# Mrpl53 (Large ribosomal subunit protein mL53), Rattus norvegicus [B2RYW4]

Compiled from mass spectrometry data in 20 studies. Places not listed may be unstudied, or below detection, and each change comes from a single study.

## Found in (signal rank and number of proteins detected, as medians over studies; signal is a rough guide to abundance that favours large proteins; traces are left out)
left ventricle; rank 1600 of 5400 (1 study)
right ventricle; rank 1800 of 5300 (1 study)
cerebral cortex; rank 1800 of 3900 (1 study)
cardiomyocytes; rank 1800 of 4000 (3 studies, 1800 to 3600)
heart left ventricle; rank 1700 of 3300 (4 studies, 1200 to 1800)
heart; rank 2000 of 4200 (3 studies, 1300 to 2300)
right atrium; rank 2600 of 5700 (1 study)
cultured neuronal cells; rank 2800 of 6300 (1 study)
left atrium; rank 2900 of 5600 (1 study)
primitive heart tube; rank 3600 of 7100 (1 study)
neurointermediate lobe of pituitary; rank 4000 of 7800 (1 study)
hippocampus; rank 4200 of 8000 (3 studies, 2600 to 5700)
heart primordium; rank 4200 of 7200 (1 study)

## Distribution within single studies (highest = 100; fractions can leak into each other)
left ventricle 100, right ventricle 73, right atrium 31, left atrium 27

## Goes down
hearts of young Sprague-Dawley rats, males and females pooled | doxorubicin vs saline | 1.7× (n=6)
neonatal rat ventricular myocytes in culture | Tbx18 transduction vs GFP transduction | 1.4× (n=5)

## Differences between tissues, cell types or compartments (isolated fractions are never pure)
Rattus norvegicus | cardiac fibroblasts vs cardiomyocytes | quantified only in cardiomyocytes (n=3)
heart tissue of rats | left atrium vs left ventricle | 3.5× lower (n=3)
heart tissue of rats | right atrium vs right ventricle | 2.2× lower (n=3)